Plasma lipids of sedentary adult male F344 rats, negative-mode LC-MS

Six-month-old male Fischer 344 rats were kept as sedentary controls alongside treadmill-trained animals. For eight weeks they spent 15 minutes a day, five days a week, on a treadmill that was not moving. Their plasma lipids were extracted with isopropanol and measured by reversed-phase LC-MS in negative ion mode.

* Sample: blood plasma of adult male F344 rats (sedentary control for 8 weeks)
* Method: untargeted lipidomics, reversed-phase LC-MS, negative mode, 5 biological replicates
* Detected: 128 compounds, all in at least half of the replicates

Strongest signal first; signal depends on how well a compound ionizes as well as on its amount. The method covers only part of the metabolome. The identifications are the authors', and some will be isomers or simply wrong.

rank,metabolite
1,PC 18:0_20:4
2,LPC 16:0
3,LPC 18:0
4,PC 16:0_18:2
5,PC 18:0_18:2
6,PI 18:0_20:4
7,LPC 20:4
8,LPC 18:2
9,PC 38:6
10,PC 16:0_18:1
11,SM 34:1;O2
12,PC 18:0_22:6
13,PC 16:0_22:5 or PC 18:1_20:4
14,LPC 18:1
15,SM 42:1;O2
16,PC 16:0_20:1 or PC 18:0_18:1
17,PI 16:0_20:4
18,Cholesterol sulfate
19,Cer 42:1;O2
20,PC 18:1_18:2
21,SM 40:1;O2
22,PC 16:0_16:0
23,PI 18:0_18:2
24,PC 18:0_20:3
25,FA 20:4
26,SM 42:3;O2
27,PC 18:0_22:5
28,PC 18:2_20:4
29,PC 17:0_20:4
30,PE 18:0_20:4
31,LPC 22:6
32,Cer 42:2;O2
33,PC 16:0_18:0
34,PE O-18:1/20:4
35,SM 40:2;O2
36,LPE 20:0
37,FA 22:6
38,PI 16:0_18:2
39,PC 18:2/18:2
40,LPC 17:0
41,SM 34:2;O2
42,SM 42:2;O2
43,LPE 16:0
44,PC 19:0_20:4
45,PC 18:1_22:6
46,PS 18:0_20:4
47,LPE 18:0
48,PC 20:4_20:4
49,PI 18:1_20:4
50,PC O-16:0_20:4
51,PC 17:0_18:2
52,PE O-16:1/20:4
53,LPC 16:1
54,PI 18:0_20:3
55,SM 36:1;O2
56,LPC 20:3
57,PC O-18:1/20:4
58,Cer 34:1;O2
59,Cer 40:1;O2
60,SM 41:2;O2
61,PC 32:1
62,Cer 41:1;O2
63,PC 16:1_18:2
64,PE O-18:2/20:4 or PE O-16:1/22:5
65,PC 16:1_20:4
66,Sphingosine 1-phosphate
67,LPE O-15:0
68,PC 18:0_18:0
69,PI 18:0_22:6
70,PC 18:0_22:4
71,PE 16:0_20:4
72,PE O-18:1/22:4
73,PC O-34:1
74,PI 18:0_22:5
75,PE 18:0_18:2
76,PC 16:0_20:5
77,SM 40:0;O3
78,LPC 22:5
79,PC 15:0_20:4
80,SM 38:1;O2
81,PC 18:0_20:2
82,LPE 20:4
83,PE O-16:1/22:4
84,PE O-38:4
85,PC 14:0_18:2
86,PE O-38:7
87,SM 34:0;O2
88,PC O-16:1/20:4
89,PC 14:0_20:4
90,LPC 20:1
91,SM 43:2;O2
92,PE 16:0_22:6
93,LPC 14:0
94,PC 16:0_18:3
95,Cer 42:0;O3
96,PE 16:0_18:2
97,PE O-18:0_22:4
98,PE O-40:7
99,PC O-18:0_20:4
100,PI 16:0_22:6
101,PE O-18:0_22:3
102,PE 38:5
103,LPC 20:2
104,PS O-20:3/20:4
105,SM 44:2;O2
106,SM 36:2;O2
107,PE 18:0_22:6
108,PE O-20:0_20:4
109,FA 18:1;O2
110,PC 20:0_20:4
111,PI 18:1_18:2
112,FA 14:1;O
113,PC 16:0_20:3
114,FA 18:2;O2
115,PC 20:4_22:6
116,LPE 22:6
117,FA 20:5
118,HexCer 40:1;O2
119,Cer 43:1;O2
120,LPC 20:5
121,HexCer 42:0;O3
122,PC O-20:0_20:4
123,HexCer 41:1;O2
124,LPC 22:0
125,HexCer 42:2;O2
126,Cer 36:1;O2
127,PE O-20:1_22:4
128,PC 16:0_22:5

PC 18:0_20:4 and the saturated lysophosphatidylcholines LPC 16:0 and LPC 18:0 lead the list, followed by other polyunsaturated phosphatidylcholines and PI 18:0_20:4. Signal depends on how readily each lipid class ionizes, so rankings between classes do not reflect true amounts. Triacylglycerols and cholesteryl esters are poorly detected in negative mode and do not appear.